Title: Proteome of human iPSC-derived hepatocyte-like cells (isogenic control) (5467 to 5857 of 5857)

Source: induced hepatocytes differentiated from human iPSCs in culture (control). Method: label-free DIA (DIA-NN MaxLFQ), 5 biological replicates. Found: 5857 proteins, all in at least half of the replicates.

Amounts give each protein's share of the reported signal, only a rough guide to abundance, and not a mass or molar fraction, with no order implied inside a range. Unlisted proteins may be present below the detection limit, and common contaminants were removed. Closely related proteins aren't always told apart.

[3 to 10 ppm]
ABCA2 (ATP-binding cassette sub-family A member 2) [Q9BZC7]; ABHD14B (Putative protein-lysine deacylase ABHD14B) [Q96IU4]; ABHD18 (Protein ABHD18) [Q0P651]; ABTB2 (Ankyrin repeat and BTB/POZ domain-containing protein 2) [Q8N961]; ADAMTS9 (A disintegrin and metalloproteinase with thrombospondin motifs 9) [Q9P2N4]; ADHFE1 (Hydroxyacid-oxoacid transhydrogenase, mitochondrial) [Q8IWW8]; AFAP1 (Actin filament-associated protein 1) [Q8N556]; AFG1L (AFG1-like ATPase) [Q8WV93]; AGGF1 (Angiogenic factor with G patch and FHA domains 1) [Q8N302]; AKTIP (AKT-interacting protein) [Q9H8T0]; ALDH1L2 (Mitochondrial 10-formyltetrahydrofolate dehydrogenase) [Q3SY69]; AMBRA1 (Activating molecule in BECN1-regulated autophagy protein 1) [Q9C0C7]; ANAPC4 (Anaphase-promoting complex subunit 4) [Q9UJX5]; ANAPC5 (Anaphase-promoting complex subunit 5) [Q9UJX4]; APBB2 (Amyloid beta precursor protein binding family B member 2) [Q92870]; ARHGAP18 (Rho GTPase-activating protein 18) [Q8N392]; ARK2N (Protein ARK2N) [Q96B23]; ARMCX4 (Armadillo repeat-containing X-linked protein 4) [Q5H9R4]; ARNT (Aryl hydrocarbon receptor nuclear translocator) [P27540]; AS3MT (Arsenite methyltransferase) [Q9HBK9]; ASAP1 (Arf-GAP with SH3 domain, ANK repeat and PH domain-containing protein 1) [Q9ULH1]; ASGR2 (Asialoglycoprotein receptor 2) [P07307].
ATG2A (Autophagy-related protein 2 homolog A) [Q2TAZ0]; ATM (Serine-protein kinase ATM) [Q13315]; ATP13A2 (Polyamine-transporting ATPase 13A2) [Q9NQ11]; ATRX (Transcriptional regulator ATRX) [P46100]; AVEN (Cell death regulator Aven) [Q9NQS1]; BAP1 (Ubiquitin carboxyl-terminal hydrolase BAP1) [Q92560]; BCO2 (Carotenoid-cleaving dioxygenase, mitochondrial) [Q9BYV7]; BLTP2 (Bridge-like lipid transfer protein family member 2) [Q14667]; BMP1 (Bone morphogenetic protein 1) [P13497]; BPTF (Nucleosome-remodeling factor subunit BPTF) [Q12830]; BRD8 (Bromodomain-containing protein 8) [Q9H0E9]; BSPRY (B box and SPRY domain-containing protein) [Q5W0U4]; C12orf57 (Protein C10) [Q99622]; CACTIN (Splicing factor Cactin) [Q8WUQ7]; CAMSAP2 (Calmodulin-regulated spectrin-associated protein 2) [Q08AD1]; CASTOR2 (Cytosolic arginine sensor for mTORC1 subunit 2) [A6NHX0]; CDH13 (Cadherin-13) [P55290]; CDK5RAP2 (CDK5 regulatory subunit-associated protein 2) [Q96SN8]; CDR2 (Cerebellar degeneration-related protein 2) [Q01850]; CENPB (Major centromere autoantigen B) [P07199]; CFI (Complement factor I) [P05156]; CHTF18 (Chromosome transmission fidelity protein 18 homolog) [Q8WVB6].
CLCN6 (H(+)/Cl(-) exchange transporter 6) [P51797]; COQ9 (Ubiquinone biosynthesis protein COQ9, mitochondrial) [O75208]; CPT1C (Palmitoyl thioesterase CPT1C) [Q8TCG5]; CRABP1 (Cellular retinoic acid-binding protein 1) [P29762]; CREB3L2 (Cyclic AMP-responsive element-binding protein 3-like protein 2) [Q70SY1]; CRIM1 (Cysteine-rich motor neuron 1 protein) [Q9NZV1]; CRIP2 (Cysteine-rich protein 2) [P52943]; CSGALNACT2 (Chondroitin sulfate N-acetylgalactosaminyltransferase 2) [Q8N6G5]; DHPS (Deoxyhypusine synthase) [P49366]; DHX33 (ATP-dependent RNA helicase DHX33) [Q9H6R0]; DHX40 (Probable ATP-dependent RNA helicase DHX40) [Q8IX18]; DIP2C (Disco-interacting protein 2 homolog C) [Q9Y2E4]; DIPK1A (Divergent protein kinase domain 1A) [Q5T7M9]; DOCK1 (Dedicator of cytokinesis protein 1) [Q14185]; DRAP1 (Dr1-associated corepressor) [Q14919]; DSE (Dermatan-sulfate epimerase) [Q9UL01]; DUS2 (tRNA-dihydrouridine(20) synthase [NAD(P)+]-like) [Q9NX74]; ECD (Protein ecdysoneless homolog) [O95905]; EFEMP1 (EGF-containing fibulin-like extracellular matrix protein 1) [Q12805]; EMILIN2 (EMILIN-2) [Q9BXX0]; ENPP2 (Autotaxin) [Q13822]; ENPP5 (Ectonucleotide pyrophosphatase/phosphodiesterase family member 5) [Q9UJA9].
ERCC4 (DNA repair endonuclease XPF) [Q92889]; ERCC5 (DNA excision repair protein ERCC-5) [P28715]; ESS2 (Splicing factor ESS-2 homolog) [Q96DF8]; EVL (Ena/VASP-like protein) [Q9UI08]; FAM171A2 (Protein FAM171A2) [A8MVW0]; FBXL15 (F-box/LRR-repeat protein 15) [Q9H469]; FBXO6 (F-box only protein 6) [Q9NRD1]; FCF1 (rRNA-processing protein FCF1 homolog) [Q9Y324]; FHL1 (Four and a half LIM domains protein 1) [Q13642]; FIG4 (Polyphosphoinositide phosphatase) [Q92562]; FRS2 (Fibroblast growth factor receptor substrate 2) [Q8WU20]; FYN (Tyrosine-protein kinase Fyn) [P06241]; GMIP (GEM-interacting protein) [Q9P107]; GPBP1 (Vasculin) [Q86WP2]; GPN1 (GPN-loop GTPase 1) [Q9HCN4]; GRK2 (Beta-adrenergic receptor kinase 1) [P25098]; GSTM2 (Glutathione S-transferase Mu 2) [P28161]; GXYLT2 (Glucoside xylosyltransferase 2) [A0PJZ3]; GZF1 (GDNF-inducible zinc finger protein 1) [Q9H116]; HAUS5 (HAUS augmin-like complex subunit 5) [O94927]; HID1 (Protein HID1) [Q8IV36]; HMGN4 (High mobility group nucleosome-binding domain-containing protein 4) [O00479].
HPS5 (BLOC-2 complex member HPS5) [Q9UPZ3]; IFRD1 (Interferon-related developmental regulator 1) [O00458]; IFT27 (Intraflagellar transport protein 27 homolog) [Q9BW83]; IGDCC4 (Immunoglobulin superfamily DCC subclass member 4) [Q8TDY8]; IL4R (Interleukin-4 receptor subunit alpha) [P24394]; IMP3 (U3 small nucleolar ribonucleoprotein protein IMP3) [Q9NV31]; IMPACT (Protein IMPACT) [Q9P2X3]; IQSEC2 (IQ motif and SEC7 domain-containing protein 2) [Q5JU85]; IRF6 (Interferon regulatory factor 6) [O14896]; IRS1 (Insulin receptor substrate 1) [P35568]; ITPRIP (Inositol 1,4,5-trisphosphate receptor-interacting protein) [Q8IWB1]; JAG2 (Protein jagged-2) [Q9Y219]; JCAD (Junctional cadherin 5-associated protein) [Q9P266]; JMJD6 (Bifunctional arginine demethylase and lysyl-hydroxylase JMJD6) [Q6NYC1]; KIAA0930 (Uncharacterized protein KIAA0930) [Q6ICG6]; KMT2C (Histone-lysine N-methyltransferase 2C) [Q8NEZ4]; LARP1B (La-related protein 1B) [Q659C4]; LETMD1 (LETM1 domain-containing protein 1) [Q6P1Q0]; LGI4 (Leucine-rich repeat LGI family member 4) [Q8N135]; LIMK1 (LIM domain kinase 1) [P53667]; LMOD1 (Leiomodin-1) [P29536]; LOXL2 (Lysyl oxidase homolog 2) [Q9Y4K0].
LRRC14 (Leucine-rich repeat-containing protein 14) [Q15048]; LTBP1 (Latent-transforming growth factor beta-binding protein 1) [Q14766]; LYSMD3 (LysM and putative peptidoglycan-binding domain-containing protein 3) [Q7Z3D4]; MAP2K7 (Dual specificity mitogen-activated protein kinase kinase 7) [O14733]; MAP4K3 (Mitogen-activated protein kinase kinase kinase kinase 3) [Q8IVH8]; MBD4 (Methyl-CpG-binding domain protein 4) [O95243]; MED7 (Mediator of RNA polymerase II transcription subunit 7) [O43513]; MEX3A (RNA-binding protein MEX3A) [A1L020]; MGAT4A (Alpha-1,3-mannosyl-glycoprotein 4-beta-N-acetylglucosaminyltransferase A) [Q9UM21]; MIB1 (E3 ubiquitin-protein ligase MIB1) [Q86YT6]; MIB2 (E3 ubiquitin-protein ligase MIB2) [Q96AX9]; MIEF1 (Mitochondrial dynamics protein MIEF1) [Q9NQG6]; MINPP1 (Multiple inositol polyphosphate phosphatase 1) [Q9UNW1]; MPLKIP (M-phase-specific PLK1-interacting protein) [Q8TAP9]; MTG2 (Mitochondrial ribosome-associated GTPase 2) [Q9H4K7]; MTMR3 (Phosphatidylinositol-3,5-bisphosphate 3-phosphatase MTMR3) [Q13615]; MYADM (Myeloid-associated differentiation marker) [Q96S97]; MYCBP2 (E3 ubiquitin-protein ligase MYCBP2) [O75592]; NAAA (N-acylethanolamine-hydrolyzing acid amidase) [Q02083]; NBEA (Neurobeachin) [Q8NFP9]; NBEAL1 (Neurobeachin-like protein 1) [Q6ZS30]; NDFIP2 (NEDD4 family-interacting protein 2) [Q9NV92].
NEURL4 (Neuralized-like protein 4) [Q96JN8]; NHSL2 (NHS-like protein 2) [Q5HYW2]; NINL (Ninein-like protein) [Q9Y2I6]; NOS3 (Nitric oxide synthase 3) [P29474]; NR2F1/NR2F2 (COUP transcription factor 1) [P10589]; PCNX3 (Pecanex-like protein 3) [Q9H6A9]; PCSK6 (Proprotein convertase subtilisin/kexin type 6) [P29122]; PHF23 (PHD finger protein 23) [Q9BUL5]; PHLDA3 (Pleckstrin homology-like domain family A member 3) [Q9Y5J5]; PIGX (GPI alpha-1,4-mannosyltransferase I, stabilizing subunit) [Q8TBF5]; PKN3 (Serine/threonine-protein kinase N3) [Q6P5Z2]; PLA2G12A (Group XIIA secretory phospholipase A2) [Q9BZM1]; PLEKHA3 (Pleckstrin homology domain-containing family A member 3) [Q9HB20]; PLXNC1 (Plexin-C1) [O60486]; POMGNT2 (Protein O-linked-mannose beta-1,4-N-acetylglucosaminyltransferase 2) [Q8NAT1]; PPIE (Peptidyl-prolyl cis-trans isomerase E) [Q9UNP9]; PPP1R12B (Protein phosphatase 1 regulatory subunit 12B) [O60237]; PRPF18 (Pre-mRNA-splicing factor 18) [Q99633]; PSMG3 (Proteasome assembly chaperone 3) [Q9BT73]; PTS (6-pyruvoyl tetrahydrobiopterin synthase) [Q03393]; RABGEF1 (Rab5 GDP/GTP exchange factor) [Q9UJ41]; RAI1 (Retinoic acid-induced protein 1) [Q7Z5J4].
RALGPS2 (Ras-specific guanine nucleotide-releasing factor RalGPS2) [Q86X27]; RANBP10 (Ran-binding protein 10) [Q6VN20]; RANBP6 (Ran-binding protein 6) [O60518]; RC3H1 (Roquin-1) [Q5TC82]; REPS2 (RalBP1-associated Eps domain-containing protein 2) [Q8NFH8]; RGP1 (RAB6A-GEF complex partner protein 2) [Q92546]; RIOK3 (Serine/threonine-protein kinase RIO3) [O14730]; RIPK4 (Receptor-interacting serine/threonine-protein kinase 4) [P57078]; RNASE4 (Ribonuclease 4) [P34096]; RNASEL (2-5A-dependent ribonuclease) [Q05823]; RNF14 (E3 ubiquitin-protein ligase RNF14) [Q9UBS8]; ROGDI (Protein rogdi homolog) [Q9GZN7]; RPAP2 (Putative RNA polymerase II subunit B1 CTD phosphatase RPAP2) [Q8IXW5]; RXRB (Retinoic acid receptor RXR-beta) [P28702]; SAV1 (Protein salvador homolog 1) [Q9H4B6]; SDHAF2 (Succinate dehydrogenase assembly factor 2, mitochondrial) [Q9NX18]; SEC14L2 (SEC14-like protein 2) [O76054]; SERPINE1 (Plasminogen activator inhibitor 1) [P05121]; SGSH (N-sulphoglucosamine sulphohydrolase) [P51688]; SH2B1 (SH2B adapter protein 1) [Q9NRF2]; SH3BP5 (SH3 domain-binding protein 5) [O60239]; SIPA1L2 (Signal-induced proliferation-associated 1-like protein 2) [Q9P2F8].
SLC16A10 (Monocarboxylate transporter 10) [Q8TF71]; SLC23A1 (Solute carrier family 23 member 1) [Q9UHI7]; SLC39A9 (Zinc transporter ZIP9) [Q9NUM3]; SLCO2A1 (Solute carrier organic anion transporter family member 2A1) [Q92959]; SMARCAL1 (SWI/SNF-related matrix-associated actin-dependent regulator of chromatin subfamily A-like protein 1) [Q9NZC9]; SOS1 (Son of sevenless homolog 1) [Q07889]; SOWAHC (Ankyrin repeat domain-containing protein SOWAHC) [Q53LP3]; SP3 (Transcription factor Sp3) [Q02447]; SPICE1 (Spindle and centriole-associated protein 1) [Q8N0Z3]; SRCAP (Helicase SRCAP) [Q6ZRS2]; SRF (Serum response factor) [P11831]; SSH1 (Protein phosphatase Slingshot homolog 1) [Q8WYL5]; ST7 (Suppressor of tumorigenicity 7 protein) [Q9NRC1]; STIM2 (Stromal interaction molecule 2) [Q9P246]; STK10 (Serine/threonine-protein kinase 10) [O94804]; STK16 (Serine/threonine-protein kinase 16) [O75716]; TAB2 (TGF-beta-activated kinase 1 and MAP3K7-binding protein 2) [Q9NYJ8]; TAF4 (Transcription initiation factor TFIID subunit 4) [O00268]; TAF5L (TAF5-like RNA polymerase II p300/CBP-associated factor-associated factor 65 kDa subunit 5L) [O75529]; TASOR2 (Protein TASOR 2) [Q5VWN6]; TBC1D22B (TBC1 domain family member 22B) [Q9NU19]; TBC1D24 (TBC1 domain family member 24) [Q9ULP9].
TBC1D2B (TBC1 domain family member 2B) [Q9UPU7]; TBCK (TBC domain-containing protein kinase-like protein) [Q8TEA7]; TECPR1 (Tectonin beta-propeller repeat-containing protein 1) [Q7Z6L1]; TEPSIN (AP-4 complex accessory subunit Tepsin) [Q96N21]; TGFB1I1 (Transforming growth factor beta-1-induced transcript 1 protein) [O43294]; TGFBR3 (Transforming growth factor beta receptor type 3) [Q03167]; THSD7A (Thrombospondin type-1 domain-containing protein 7A) [Q9UPZ6]; TMEM167A (Protein kish-A) [Q8TBQ9]; TMEM186 (Transmembrane protein 186) [Q96B77]; TMEM223 (Transmembrane protein 223) [A0PJW6]; TMEM39A (Transmembrane protein 39A) [Q9NV64]; TMEM64 (Transmembrane protein 64) [Q6YI46]; TMEM94 (Transmembrane protein 94) [Q12767]; TNC (Tenascin) [P24821]; TOR2A (Torsin-2A) [Q5JU69]; TRAF7 (E3 ubiquitin-protein ligase TRAF7) [Q6Q0C0]; TRIM65 (E3 ubiquitin-protein ligase TRIM65) [Q6PJ69]; TSC22D3 (TSC22 domain family protein 3) [Q99576]; TTC14 (Tetratricopeptide repeat protein 14) [Q96N46]; TXNDC11 (Thioredoxin domain-containing protein 11) [Q6PKC3]; UBR2 (E3 ubiquitin-protein ligase UBR2) [Q8IWV8]; UBR3 (E3 ubiquitin-protein ligase UBR3) [Q6ZT12].
UCKL1 (Uridine-cytidine kinase-like 1) [Q9NWZ5]; ULK3 (Serine/threonine-protein kinase ULK3) [Q6PHR2]; USP43 (Ubiquitin carboxyl-terminal hydrolase 43) [Q70EL4]; USP46 (Ubiquitin carboxyl-terminal hydrolase 46) [P62068]; VGLL4 (Transcription cofactor vestigial-like protein 4) [Q14135]; VPS37A (Vacuolar protein sorting-associated protein 37A) [Q8NEZ2]; VPS50 (Syndetin) [Q96JG6]; WBP4 (WW domain-binding protein 4) [O75554]; WRAP53 (Telomerase Cajal body protein 1) [Q9BUR4]; YAF2 (YY1-associated factor 2) [Q8IY57]; ZBTB11 (Zinc finger and BTB domain-containing protein 11) [O95625]; ZCCHC9 (Zinc finger CCHC domain-containing protein 9) [Q8N567]; ZDHHC18 (Palmitoyltransferase ZDHHC18) [Q9NUE0]; ZFAND5 (AN1-type zinc finger protein 5) [O76080]; ZFAND6 (AN1-type zinc finger protein 6) [Q6FIF0]; ZFC3H1 (Zinc finger C3H1 domain-containing protein) [O60293]; ZFTRAF1 (Zinc finger TRAF-type-containing protein 1) [P0DTL6]; ZKSCAN8 (Zinc finger protein with KRAB and SCAN domains 8) [Q15776]; ZNF12 (Zinc finger protein 12) [P17014]; ZNF141 (Zinc finger protein 141) [Q15928]; ZNF143 (Zinc finger protein 143) [P52747]; ZNF3 (Zinc finger protein 3) [P17036].
ZNF330 (Zinc finger protein 330) [Q9Y3S2]; ZNF331 (Zinc finger protein 331) [Q9NQX6]; ZNF460 (Zinc finger protein 460) [Q14592]; ZNF574 (Zinc finger protein 574) [Q6ZN55]; ZNF593 (Zinc finger protein 593) [O00488]; ZNF649 (Zinc finger protein 649) [Q9BS31]; ZNF652 (Zinc finger protein 652) [Q9Y2D9]; ZNF687 (Zinc finger protein 687) [Q8N1G0]; ZNF761 (Zinc finger protein 761) [Q86XN6]; ZNF771 (Zinc finger protein 771) [Q7L3S4]; ZNF84 (Zinc finger protein 84) [P51523]; ZNF845 (Zinc finger protein 845) [Q96IR2]; ZNFX1 (NFX1-type zinc finger-containing protein 1) [Q9P2E3].

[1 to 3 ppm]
AADAC (Arylacetamide deacetylase) [P22760]; ACTR1B (Beta-centractin) [P42025]; AGAP1 (Arf-GAP with GTPase, ANK repeat and PH domain-containing protein 1) [Q9UPQ3]; AKAP11 (A-kinase anchor protein 11) [Q9UKA4]; ANK1 (Ankyrin-1) [P16157]; ANKRD33B (Ankyrin repeat domain-containing protein 33B) [A6NCL7]; AP5B1 (AP-5 complex subunit beta-1) [Q2VPB7]; AREG (Amphiregulin) [P15514]; ARFGEF3 (Brefeldin A-inhibited guanine nucleotide-exchange protein 3) [Q5TH69]; ARHGEF17 (Rho guanine nucleotide exchange factor 17) [Q96PE2]; ARL4C (ADP-ribosylation factor-like protein 4C) [P56559]; ARV1 (Protein ARV1) [Q9H2C2]; ATG13 (Autophagy-related protein 13) [O75143]; C15orf39 (Uncharacterized protein C15orf39) [Q6ZRI6]; C5orf22 (UPF0489 protein C5orf22) [Q49AR2]; C6orf89 (Bombesin receptor-activated protein C6orf89) [Q6UWU4]; CARNMT1 (Carnosine N-methyltransferase) [Q8N4J0]; CD320 (CD320 antigen) [Q9NPF0]; CFAP410 (Cilia- and flagella-associated protein 410) [O43822].
CHAF1B (Chromatin assembly factor 1 subunit B) [Q13112]; CHUK (Inhibitor of nuclear factor kappa-B kinase subunit alpha) [O15111]; CLSTN1 (Calsyntenin-1) [O94985]; CRIPT (Cysteine-rich PDZ-binding protein) [Q9P021]; DCAF5 (DDB1- and CUL4-associated factor 5) [Q96JK2]; DEF8 (Differentially expressed in FDCP 8 homolog) [Q6ZN54]; DHX35 (Probable ATP-dependent RNA helicase DHX35) [Q9H5Z1]; DMXL2 (DmX-like protein 2) [Q8TDJ6]; DOCK5 (Dedicator of cytokinesis protein 5) [Q9H7D0]; DROSHA (Ribonuclease 3) [Q9NRR4]; ECT2 (Protein ECT2) [Q9H8V3]; EIF4E3 (Eukaryotic translation initiation factor 4E type 3) [Q8N5X7]; EPHB2 (Ephrin type-B receptor 2) [P29323]; ERBB3 (Receptor tyrosine-protein kinase erbB-3) [P21860]; ERICH1 (Glutamate-rich protein 1) [Q86X53]; F8A1 (40-kDa huntingtin-associated protein) [P23610]; FAM210B (Protein FAM210B, mitochondrial) [Q96KR6]; FBXO7 (F-box only protein 7) [Q9Y3I1]; FOXN3 (Forkhead box protein N3) [O00409].
FZD3 (Frizzled-3) [Q9NPG1]; GATA6 (Transcription factor GATA-6) [Q92908]; GMPR (GMP reductase 1) [P36959]; GPRIN2 (G protein-regulated inducer of neurite outgrowth 2) [O60269]; GRK3 (G protein-coupled receptor kinase 3) [P35626]; GTF3A (Transcription factor IIIA) [Q92664]; HEATR5A (HEAT repeat-containing protein 5A) [Q86XA9]; HECW2 (E3 ubiquitin-protein ligase HECW2) [Q9P2P5]; HGD (Homogentisate 1,2-dioxygenase) [Q93099]; HSF1 (Heat shock factor protein 1) [Q00613]; IBTK (Inhibitor of Bruton tyrosine kinase) [Q9P2D0]; ICE2 (Little elongation complex subunit 2) [Q659A1]; IMPDH1 (Inosine-5'-monophosphate dehydrogenase 1) [P20839]; KDM2B (Lysine-specific demethylase 2B) [Q8NHM5]; KDM4A (Lysine-specific demethylase 4A) [O75164]; LRP11 (Low-density lipoprotein receptor-related protein 11) [Q86VZ4]; MAEA (E3 ubiquitin-protein transferase MAEA) [Q7L5Y9]; MAP3K1 (Mitogen-activated protein kinase kinase kinase 1) [Q13233]; MAP3K4 (Mitogen-activated protein kinase kinase kinase 4) [Q9Y6R4].
MAP7D2 (MAP7 domain-containing protein 2) [Q96T17]; MAPRE3 (Microtubule-associated protein RP/EB family member 3) [Q9UPY8]; MIPOL1 (Mirror-image polydactyly gene 1 protein) [Q8TD10]; MT1F (Metallothionein-1F) [P04733]; NFAT5 (Nuclear factor of activated T-cells 5) [O94916]; NFX1 (Transcriptional repressor NF-X1) [Q12986]; NOL8 (Nucleolar protein 8) [Q76FK4]; NR2C1 (Nuclear receptor subfamily 2 group C member 1) [P13056]; NR6A1 (Nuclear receptor subfamily 6 group A member 1) [Q15406]; OSBPL1A (Oxysterol-binding protein-related protein 1) [Q9BXW6]; PASK (PAS domain-containing serine/threonine-protein kinase) [Q96RG2]; PCSK9 (Proprotein convertase subtilisin/kexin type 9) [Q8NBP7]; PGAP6 (Post-GPI attachment to proteins factor 6) [Q9HCN3]; PHLPP1 (PH domain leucine-rich repeat-containing protein phosphatase 1) [O60346]; PIAS3 (E3 SUMO-protein ligase PIAS3) [Q9Y6X2]; PIGN (GPI ethanolamine phosphate transferase 1) [O95427]; PIK3CB (Phosphatidylinositol 4,5-bisphosphate 3-kinase catalytic subunit beta isoform) [P42338]; POLR3D (DNA-directed RNA polymerase III subunit RPC4) [P05423]; PRSS12 (Neurotrypsin) [P56730].
RBAK (RB-associated KRAB zinc finger protein) [Q9NYW8]; RNF25 (E3 ubiquitin-protein ligase RNF25) [Q96BH1]; RPP25 (Ribonuclease P protein subunit p25) [Q9BUL9]; RPS6KA4 (Ribosomal protein S6 kinase alpha-4) [O75676]; RSF1 (Remodeling and spacing factor 1) [Q96T23]; RTN1 (Reticulon-1) [Q16799]; SCUBE1 (Signal peptide, CUB and EGF-like domain-containing protein 1) [Q8IWY4]; SCUBE2 (Signal peptide, CUB and EGF-like domain-containing protein 2) [Q9NQ36]; SIRPA/SIRPB1 (Tyrosine-protein phosphatase non-receptor type substrate 1) [P78324]; SLC35D2 (Nucleotide sugar transporter SLC35D2) [Q76EJ3]; SLC7A11 (Cystine/glutamate transporter) [Q9UPY5]; SMG7 (Nonsense-mediated mRNA decay factor SMG7) [Q92540]; SNX21 (Sorting nexin-21) [Q969T3]; SPAG1 (Sperm-associated antigen 1) [Q07617]; SPG11 (Spatacsin) [Q96JI7]; SPHKAP (A-kinase anchor protein SPHKAP) [Q2M3C7]; SUFU (Suppressor of fused homolog) [Q9UMX1]; SYTL1 (Synaptotagmin-like protein 1) [Q8IYJ3]; TAF2 (Transcription initiation factor TFIID subunit 2) [Q6P1X5].
TCN2 (Transcobalamin-2) [P20062]; TFPI (Tissue factor pathway inhibitor) [P10646]; THAP10 (THAP domain-containing protein 10) [Q9P2Z0]; TINAGL1 (Tubulointerstitial nephritis antigen-like) [Q9GZM7]; TNFRSF1A (Tumor necrosis factor receptor superfamily member 1A) [P19438]; TOB2 (Protein Tob2) [Q14106]; TRIM37 (E3 ubiquitin-protein ligase TRIM37) [O94972]; UBAC1 (Ubiquitin-associated domain-containing protein 1) [Q9BSL1]; UNC93B1 (Protein unc-93 homolog B1) [Q9H1C4]; USP13 (Ubiquitin carboxyl-terminal hydrolase 13) [Q92995]; USP32 (Ubiquitin carboxyl-terminal hydrolase 32) [Q8NFA0]; XPC (DNA repair protein complementing XP-C cells) [Q01831]; ZBTB33 (Transcriptional regulator Kaiso) [Q86T24]; ZNF124 (Zinc finger protein 124) [Q15973]; ZNF146 (Zinc finger protein OZF) [Q15072]; ZNF225 (Zinc finger protein 225) [Q9UK10]; ZNF250 (Zinc finger protein 250) [P15622]; ZNF286A (Zinc finger protein 286A) [Q9HBT8]; ZNF443 (Zinc finger protein 443) [Q9Y2A4].
ZNF564 (Zinc finger protein 564) [Q8TBZ8]; ZNF613 (Zinc finger protein 613) [Q6PF04]; ZNF615 (Zinc finger protein 615) [Q8N8J6]; ZNF7 (Zinc finger protein 7) [P17097]; ZNF709 (Zinc finger protein 709) [Q8N972]; ZNF805 (Zinc finger protein 805) [Q5CZA5]; ZNF823 (Zinc finger protein 823) [P16415]; ZNF90 (Zinc finger protein 90) [Q03938]; ZYG11B (Protein zyg-11 homolog B) [Q9C0D3]; ZZEF1 (Zinc finger ZZ-type and EF-hand domain-containing protein 1) [O43149].

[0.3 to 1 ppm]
ANTXR2 (Anthrax toxin receptor 2) [P58335]; CC2D1B (Coiled-coil and C2 domain-containing protein 1B) [Q5T0F9]; DOP1B (Protein DOP1B) [Q9Y3R5]; FOXJ3 (Forkhead box protein J3) [Q9UPW0]; PDE3B (cGMP-inhibited 3',5'-cyclic phosphodiesterase 3B) [Q13370]; PFKFB3 (6-phosphofructo-2-kinase/fructose-2,6-bisphosphatase 3) [Q16875]; PPP1R26 (Protein phosphatase 1 regulatory subunit 26) [Q5T8A7]; PTPN18 (Tyrosine-protein phosphatase non-receptor type 18) [Q99952].
SALL1 (Sal-like protein 1) [Q9NSC2]; WDR37 (WD repeat-containing protein 37) [Q9Y2I8]; ZNF614 (Zinc finger protein 614) [Q8N883]; ZNF624 (Zinc finger protein 624) [Q9P2J8].